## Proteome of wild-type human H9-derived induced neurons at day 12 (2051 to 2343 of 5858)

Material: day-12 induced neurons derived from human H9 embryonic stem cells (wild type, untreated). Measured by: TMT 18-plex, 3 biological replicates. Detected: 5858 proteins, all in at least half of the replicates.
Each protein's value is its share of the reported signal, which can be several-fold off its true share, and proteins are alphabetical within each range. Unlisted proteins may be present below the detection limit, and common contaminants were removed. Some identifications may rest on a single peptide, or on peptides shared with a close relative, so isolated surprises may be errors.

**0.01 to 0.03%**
gene	description
ABHD16A	Phosphatidylserine lipase ABHD16A
ABHD6	Monoacylglycerol lipase ABHD6
ABR	Active breakpoint cluster region-related protein
ACAD8	Isobutyryl-CoA dehydrogenase, mitochondrial
ACAD9	Complex I assembly factor ACAD9, mitochondrial
ACO1	Cytoplasmic aconitate hydratase
ACOT2	Acyl-coenzyme A thioesterase 2, mitochondrial
ADPGK	ADP-dependent glucokinase
AGTPBP1	Cytosolic carboxypeptidase 1
AHDC1	Transcription factor Gibbin
AKR7A2	Aflatoxin B1 aldehyde reductase member 2
ALCAM	CD166 antigen
ANXA2	Annexin A2
AP2A1	AP-2 complex subunit alpha-1
APPL2	DCC-interacting protein 13-beta
ARFGEF1	Brefeldin A-inhibited guanine nucleotide-exchange protein 1
ARHGEF18	Rho guanine nucleotide exchange factor 18
ARHGEF7	Rho guanine nucleotide exchange factor 7
ASF1A	Histone chaperone ASF1A
ATG7	Ubiquitin-like modifier-activating enzyme ATG7
ATL1	Atlastin-1
ATP5F1C	ATP synthase F(1) complex subunit gamma, mitochondrial
ATP5PD	ATP synthase peripheral stalk subunit d, mitochondrial
ATPAF1	ATP synthase mitochondrial F1 complex assembly factor 1
ATXN2	Ataxin-2
BAIAP2	BAR/IMD domain-containing adapter protein 2
BAZ2A	Bromodomain adjacent to zinc finger domain protein 2A
BCS1L	Mitochondrial chaperone BCS1
BICRA	BRD4-interacting chromatin-remodeling complex-associated protein
BLVRA	Biliverdin reductase A
BRD7	Bromodomain-containing protein 7
BTAF1	TATA-binding protein-associated factor 172
CAB39	Calcium-binding protein 39
CADM1	Cell adhesion molecule 1
CAPZA2	F-actin-capping protein subunit alpha-2
CBL	E3 ubiquitin-protein ligase CBL
CBR1	Carbonyl reductase [NADPH] 1
CBX8	Chromobox protein homolog 8
CCDC134	Coiled-coil domain-containing protein 134
CCDC47	PAT complex subunit CCDC47
CD276	CD276 antigen
CDC42	Cell division control protein 42 homolog
CDC73	Parafibromin
CDK13	Cyclin-dependent kinase 13
CDK5RAP3	CDK5 regulatory subunit-associated protein 3
CDS2	Phosphatidate cytidylyltransferase 2
CETN2	Centrin-2
CGGBP1	CGG triplet repeat-binding protein 1
CHD2	Chromodomain-helicase-DNA-binding protein 2
CKMT1A	Creatine kinase U-type, mitochondrial
CNOT10	CCR4-NOT transcription complex subunit 10
COG3	Conserved oligomeric Golgi complex subunit 3
COG5	Conserved oligomeric Golgi complex subunit 5
COPS5	COP9 signalosome complex subunit 5
COPS7A	COP9 signalosome complex subunit 7a
CRBN	Protein cereblon
CRNKL1	Crooked neck-like protein 1
CROCC	Rootletin
CRYBG3	Very large A-kinase anchor protein
CSTF3	Cleavage stimulation factor subunit 3
CTSL	Procathepsin L
CUL7	Cullin-7
CXXC1	CXXC-type zinc finger protein 1
CYFIP2	Cytoplasmic FMR1-interacting protein 2
DAPK1	Death-associated protein kinase 1
DBI	Acyl-CoA-binding protein
DBR1	Lariat debranching enzyme
DCAF1	DDB1- and CUL4-associated factor 1
DCLK1	Serine/threonine-protein kinase DCLK1
DDX39A	ATP-dependent RNA helicase DDX39A
DDX41	Probable ATP-dependent RNA helicase DDX41
DHX16	Pre-mRNA-splicing factor ATP-dependent RNA helicase DHX16
DHX37	Probable ATP-dependent RNA helicase DHX37
DIMT1	Dimethyladenosine transferase
DLG1	Disks large homolog 1
DLG5	Disks large homolog 5
DNAJB11	DnaJ homolog subfamily B member 11
DNAJC8	DnaJ homolog subfamily C member 8
DNMT3A	DNA (cytosine-5)-methyltransferase 3A
DSTN	Destrin
DVL2	Segment polarity protein dishevelled homolog DVL-2
ECPAS	Proteasome adapter and scaffold protein ECM29
EFL1	Elongation factor-like GTPase 1
EHBP1	EH domain-binding protein 1
EIF4E	Eukaryotic translation initiation factor 4E
ELP1	Elongator complex protein 1
EMC2	ER membrane protein complex subunit 2
EMC7	Endoplasmic reticulum membrane protein complex subunit 7
EML1	Echinoderm microtubule-associated protein-like 1
ENAH	Protein enabled homolog
ESF1	ESF1 homolog
EXOSC8	Exosome complex component RRP43
FAM120B	Constitutive coactivator of peroxisome proliferator-activated receptor gamma
FAM171A1	Protein FAM171A1
FBXO7	F-box only protein 7
FCSK	L-fucose kinase
FDX1	Adrenodoxin, mitochondrial
FLOT1	Flotillin-1
FN3K	Fructosamine-3-kinase
FN3KRP	Ketosamine-3-kinase
FOXK1	Forkhead box protein K1
FOXP2	Forkhead box protein P2
FSD1L	FSD1-like protein
GALNT1	Polypeptide N-acetylgalactosaminyltransferase 1
GALNT2	Polypeptide N-acetylgalactosaminyltransferase 2
GIT2	ARF GTPase-activating protein GIT2
GKAP1	G kinase-anchoring protein 1
GNAS	Guanine nucleotide-binding protein G(s) subunit alpha isoforms XLas
GNB1	Guanine nucleotide-binding protein G(I)/G(S)/G(T) subunit beta-1
GNS	N-acetylglucosamine-6-sulfatase
GORASP2	Golgi reassembly-stacking protein 2
GOSR1	E9PCW1_HUMAN Golgi SNAP receptor complex member 1
GPATCH8	G patch domain-containing protein 8
GSE1	Genetic suppressor element 1
GSK3B	Glycogen synthase kinase-3 beta
GTF2F1	General transcription factor IIF subunit 1
H2AZ2	Histone H2A.V
HACD3	Very-long-chain (3R)-3-hydroxyacyl-CoA dehydratase 3
HAUS3	HAUS augmin-like complex subunit 3
HDAC6	Protein deacetylase HDAC6
HDHD5	Haloacid dehalogenase-like hydrolase domain-containing 5
HEATR1	HEAT repeat-containing protein 1
HEXIM1	Protein HEXIM1
HMGB1	High mobility group protein B1
IDE	Insulin-degrading enzyme
INPPL1	Phosphatidylinositol 3,4,5-trisphosphate 5-phosphatase 2
INTS6	Integrator complex subunit 6
KCTD12	BTB/POZ domain-containing protein KCTD12
KPNA1	Importin subunit alpha-5
KRI1	Protein KRI1 homolog
LAMP1	Lysosome-associated membrane glycoprotein 1
LAS1L	Ribosomal biogenesis protein LAS1L
LBR	Delta(14)-sterol reductase LBR
LCOR	Ligand-dependent corepressor
LEMD2	LEM domain-containing protein 2
LIG1	DNA ligase 1
LNPK	Endoplasmic reticulum junction formation protein lunapark
LRCH2	Leucine-rich repeat and calponin homology domain-containing protein 2
LRRC20	Leucine-rich repeat-containing protein 20
LTN1	E3 ubiquitin-protein ligase listerin
LZTFL1	Leucine zipper transcription factor-like protein 1
LZTS1	Leucine zipper putative tumor suppressor 1
MAN2B2	Epididymis-specific alpha-mannosidase
MANBA	Beta-mannosidase
MAP1S	Microtubule-associated protein 1S
MAP2K2	Dual specificity mitogen-activated protein kinase kinase 2
MAP2K4	Dual specificity mitogen-activated protein kinase kinase 4
MAPK8IP1	C-Jun-amino-terminal kinase-interacting protein 1
MAPKAPK2	MAP kinase-activated protein kinase 2
MCRIP1	Mapk-regulated corepressor-interacting protein 1
MED1	Mediator of RNA polymerase II transcription subunit 1
MED15	Mediator of RNA polymerase II transcription subunit 15
MED17	Mediator of RNA polymerase II transcription subunit 17
MED8	Mediator of RNA polymerase II transcription subunit 8
MGST3	Glutathione S-transferase 3, mitochondrial
MINK1	Misshapen-like kinase 1
MPST	3-mercaptopyruvate sulfurtransferase
MRPL28	Large ribosomal subunit protein bL28m
MRPS16	Small ribosomal subunit protein bS16m
MRPS24	Small ribosomal subunit protein uS3m
MRPS30	Large ribosomal subunit protein mL65
MSI1	RNA-binding protein Musashi homolog 1
MTCL2	Microtubule cross-linking factor 2
MXRA7	Matrix-remodeling-associated protein 7
MYO9A	Unconventional myosin-IXa
NAA25	N-alpha-acetyltransferase 25, NatB auxiliary subunit
NBN	Nibrin
NCLN	BOS complex subunit NCLN
NCOA2	Nuclear receptor coactivator 2
NDUFB10	NADH dehydrogenase [ubiquinone] 1 beta subcomplex subunit 10
NEDD4L	E3 ubiquitin-protein ligase NEDD4-like
NEK1	Serine/threonine-protein kinase Nek1
NEK9	Serine/threonine-protein kinase Nek9
NELFA	Negative elongation factor A
NHP2	H/ACA ribonucleoprotein complex subunit 2
NIPSNAP1	Protein NipSnap homolog 1
NIPSNAP3A	Protein NipSnap homolog 3A
NOL8	Nucleolar protein 8
NOP58	Nucleolar protein 58
NRDC	Nardilysin
NUFIP2	FMR1-interacting protein NUFIP2
OPTN	Optineurin
PAK1IP1	p21-activated protein kinase-interacting protein 1
PALM2AKAP2	PALM2-AKAP2 fusion protein
PARD3	Partitioning defective 3 homolog
PAXBP1	PAX3- and PAX7-binding protein 1
PCBP1	Poly(rC)-binding protein 1
PDP1	[Pyruvate dehydrogenase [acetyl-transferring]]-phosphatase 1, mitochondrial
PIK3R1	Phosphatidylinositol 3-kinase regulatory subunit alpha
PLA2G15	Lysosomal phospholipase A and acyltransferase
PNPLA8	Calcium-independent phospholipase A2-gamma
POLB	DNA polymerase beta
POLR1A	DNA-directed RNA polymerase I subunit RPA1
PPA1	Inorganic pyrophosphatase
PPM1A	Protein phosphatase 1A
PPP4R1	Serine/threonine-protein phosphatase 4 regulatory subunit 1
PPT1	Palmitoyl-protein thioesterase 1
PRDX6	Peroxiredoxin-6
PRKCD	Protein kinase C delta type
PRMT8	Protein arginine N-methyltransferase 8
PSMA4	Proteasome subunit alpha type-4
PSMB3	Proteasome subunit beta type-3
PSMD6	26S proteasome non-ATPase regulatory subunit 6
PSME3	Proteasome activator complex subunit 3
PSMF1	Proteasome inhibitor PI31 subunit
PTBP2	Polypyrimidine tract-binding protein 2
PTMS	Parathymosin
PXN	Paxillin
PYCR1	Pyrroline-5-carboxylate reductase 1, mitochondrial
PYCR2	Pyrroline-5-carboxylate reductase 2
QSER1	Glutamine and serine-rich protein 1
RAB14	Ras-related protein Rab-14
RAB35	Ras-related protein Rab-35
RBMS1	RNA-binding motif, single-stranded-interacting protein 1
RNGTT	mRNA-capping enzyme
RPL19	Large ribosomal subunit protein eL19
RPL24	Large ribosomal subunit protein eL24
RPL38	Large ribosomal subunit protein eL38
RPL9	Large ribosomal subunit protein uL6
RPS6KA2	Ribosomal protein S6 kinase alpha-2
RRAGC	Ras-related GTP-binding protein C
RSL1D1	Ribosomal L1 domain-containing protein 1
S100A13	Protein S100-A13
SACM1L	Phosphatidylinositol-3-phosphatase SAC1
SAP130	Histone deacetylase complex subunit SAP130
SCYL2	SCY1-like protein 2
SDC2	Syndecan-2
SDF4	45 kDa calcium-binding protein
SEC23B	Protein transport protein Sec23B
SEC62	Translocation protein SEC62
SF3B6	Splicing factor 3B subunit 6
SH3GLB1	Endophilin-B1
SH3PXD2A	SH3 and PX domain-containing protein 2A
SLC25A1	Tricarboxylate transport protein, mitochondrial
SLC2A3	Solute carrier family 2, facilitated glucose transporter member 3
SLC3A2	Amino acid transporter heavy chain SLC3A2
SMG6	Telomerase-binding protein EST1A
SMYD3	Histone-lysine N-methyltransferase SMYD3
SNAP25	Synaptosomal-associated protein 25
SNX6	Sorting nexin-6
SNX9	Sorting nexin-9
SRGAP2	SLIT-ROBO Rho GTPase-activating protein 2
SSBP1	Single-stranded DNA-binding protein, mitochondrial
STAU2	Double-stranded RNA-binding protein Staufen homolog 2
STBD1	Starch-binding domain-containing protein 1
STOML2	Stomatin-like protein 2, mitochondrial
STRN3	Striatin-3
STT3B	Dolichyl-diphosphooligosaccharide--protein glycosyltransferase subunit STT3B
SUPV3L1	ATP-dependent RNA helicase SUPV3L1, mitochondrial
TAOK2	Serine/threonine-protein kinase TAO2
TARS2	Threonine--tRNA ligase, mitochondrial
TBC1D24	TBC1 domain family member 24
TCF20	Transcription factor 20
TCP11L1	T-complex protein 11-like protein 1
THOC7	THO complex subunit 7
THYN1	Thymocyte nuclear protein 1
TIMM50	Mitochondrial import inner membrane translocase subunit TIM50
TMCC1	Transmembrane and coiled-coil domains protein 1
TMOD2	Tropomodulin-2
TMTC4	Protein O-mannosyl-transferase TMTC4
TOMM34	Mitochondrial import receptor subunit TOM34
TOR1A	Torsin-1A
TOR1AIP2	Torsin-1A-interacting protein 2
TPM1	Tropomyosin alpha-1 chain
TRAPPC9	Trafficking protein particle complex subunit 9
TRIM2	Tripartite motif-containing protein 2
TRIM24	Transcription intermediary factor 1-alpha
TRIOBP	TRIO and F-actin-binding protein
TSEN34	tRNA-splicing endonuclease subunit Sen34
TSFM	Elongation factor Ts, mitochondrial
TSNAX	Translin-associated protein X
TTC5	Tetratricopeptide repeat protein 5
TYMS	Thymidylate synthase
UBA6	Ubiquitin-like modifier-activating enzyme 6
UBE2D2	Ubiquitin-conjugating enzyme E2 D2
UBE2J2	Ubiquitin-conjugating enzyme E2 J2
UNC45B	Protein unc-45 homolog B
UTP4	U3 small nucleolar RNA-associated protein 4 homolog
VIPAS39	Spermatogenesis-defective protein 39 homolog
VPS41	Vacuolar protein sorting-associated protein 41 homolog
VPS53	Vacuolar protein sorting-associated protein 53 homolog
VRK1	Serine/threonine-protein kinase VRK1
WASL	Actin nucleation-promoting factor WASL
WDFY3	WD repeat and FYVE domain-containing protein 3
WDR48	WD repeat-containing protein 48
XPO7	Exportin-7
XRCC1	DNA repair protein XRCC1
YTHDC1	J3QR07_HUMAN YTH domain-containing protein 1
ZC3H18	Zinc finger CCCH domain-containing protein 18
ZMYM2	Zinc finger MYM-type protein 2
ZMYM3	Zinc finger MYM-type protein 3
ZNF326	DBIRD complex subunit ZNF326
ZNF618	Zinc finger protein 618